== Rattus norvegicus Gamma-synuclein (Sncg) ==

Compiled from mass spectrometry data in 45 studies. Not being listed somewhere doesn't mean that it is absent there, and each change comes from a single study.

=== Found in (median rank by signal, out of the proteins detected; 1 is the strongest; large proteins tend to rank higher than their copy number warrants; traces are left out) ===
• trigeminal ganglion; no. 41 of 4800 (1 study)
• spinal cord; no. 260 of 5500 (4 studies, 230 to 340)
• glomerulus; no. 420 of 6200 (1 study)
• cochlea; no. 390 of 2000 (1 study)
• ependymal cells; no. 300 of 1100 (1 study)
• kidney tubules; no. 700 of 5900 (1 study)
• cerebellar white matter; no. 770 of 4900 (1 study)
• spinal dorsal horn; no. 540 of 1700 (1 study)
• brain; no. 970 of 3400 (4 studies, 440 to 1400)
• bone marrow mesenchymal stromal cells; no. 1500 of 7300 (1 study)
• hippocampus; no. 1200 of 4600 (8 studies, middle half 870 to 2000)
• skeletal muscle; no. 910 of 2600 (2 studies, 860 to 960)
• cerebellum molecular layer; no. 1600 of 5100 (1 study)
• neurointermediate lobe of pituitary; no. 1900 of 7400 (2 studies, 1700 to 2100)
• left atrium; no. 1900 of 5600 (1 study)
• right atrium; no. 2100 of 5700 (1 study)
• lateral septum; no. 1800 of 3800 (1 study)
• visual cortex; no. 1300 of 1900 (1 study)
• heart left ventricle; no. 1700 of 3300 (1 study)
• kidney; no. 1700 of 2900 (5 studies, 1500 to 3200)
• heart; no. 2100 of 4400 (7 studies, 360 to 4000)
• right ventricle; no. 2400 of 5300 (1 study)
• cardiomyocytes; no. 2600 of 5500 (1 study)
• cerebral cortex; no. 2500 of 3900 (1 study)
• left ventricle; no. 3000 of 5400 (1 study)
• medial prefrontal cortex; no. 3000 of 4500 (1 study)
• submandibular gland; no. 3100 of 4700 (1 study)

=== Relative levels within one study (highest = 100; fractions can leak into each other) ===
• skeletal muscle 100, kidney 15, lung 8
• tumor cell spheroids 100, microvascular fragment spheroids 47, angiotumoroids 21

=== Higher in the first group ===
• Tbx18 transduction vs GFP transduction, in neonatal rat ventricular myocytes in culture: 6.6x (n=5)

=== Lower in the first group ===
• angiotumoroid (tumor cells plus microvascular fragments) vs tumor cell spheroid, in angiotumoroids of primary rat breast tumor cells co-cultured with adipose-derived microvascular fragments in low-attachment culture vs spheroids of primary rat breast tumor cells grown in low-attachment culture: 4.7x (n=4)
• angiotumoroid (tumor cells plus microvascular fragments) vs microvascular fragment spheroid, in angiotumoroids of primary rat breast tumor cells co-cultured with adipose-derived microvascular fragments in low-attachment culture vs spheroids of rat adipose-derived microvascular fragments grown in low-attachment culture: 2.2x (n=4)
• 3D spheroid culture vs 2D monolayer culture, in primary cells from DMBA-induced mammary tumours of female Wistar rats, expanded in culture: 2.1x (n=5)

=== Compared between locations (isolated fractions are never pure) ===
• defect callus with scaffold vs contralateral bone, diabetic rats, 21 days, in femoral bone tissue of rats: 2.8x higher (n=4)
• kidney vs lung, in Rattus norvegicus: quantified only in kidney (n=8, technical repeats)
• left atrium vs left ventricle, in heart tissue of rats: 2.6x higher (n=3)
• skeletal muscle vs heart, in Rattus norvegicus: 2.7x higher (n=8, technical repeats)
• leg muscle vs kidney, in Rattus norvegicus: 7.4x higher (n=4)